**Oryza sativa LOC_Os03g44484 (DNA-directed RNA polymerase subunit beta)**

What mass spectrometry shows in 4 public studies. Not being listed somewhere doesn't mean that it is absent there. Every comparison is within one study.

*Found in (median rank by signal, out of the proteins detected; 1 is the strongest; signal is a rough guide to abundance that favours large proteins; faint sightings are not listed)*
* cultured cells	no. 180 of 1900 (1 study)
* leaf (Oryza sativa with Magnaporthe oryzae)	no. 680 of 2300 (1 study)
* anther	no. 1300 of 2000 (1 study)
* leaf	no. 2800 of 6600 (2 studies, 1100 to 4400)